truA tRNA pseudouridine synthase A, Escherichia coli

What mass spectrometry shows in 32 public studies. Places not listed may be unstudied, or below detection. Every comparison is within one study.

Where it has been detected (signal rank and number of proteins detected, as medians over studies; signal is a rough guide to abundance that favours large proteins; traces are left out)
cultured cells (Escherichia coli with Escherichia virus T7)  no. 830 of 2700 (1 study)
cultured cells (Escherichia coli with Piromyces finnis)  no. 940 of 1600 (1 study)
cultured cells  no. 1200 of 2100 (29 studies, middle half 950 to 1300)
biofilm  no. 1400 of 2500 (1 study)

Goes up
aerobic vs anaerobic growth, wild type — Escherichia coli K-12 MG1655 cells grown in MOPS glucose minimal medium — 1.6x (n=3)
nitroxoline-resistant mutant M7 vs wild type — Escherichia coli ATCC 25922 grown to early stationary phase in Mueller-Hinton broth — 1.8x (n=4)
corramycin (0.125x MIC) vs DMSO — Escherichia coli ATCC 25922 cells grown in LB to early stationary phase — 1.6x (n=4)

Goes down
20S particles vs 30S particles, both in rneΔMTS strain — 20S particles from sucrose gradients of Escherichia coli K-12 cells vs 30S ribosomal particles from sucrose gradients of Escherichia coli K-12 cells — 4.4x (n=3)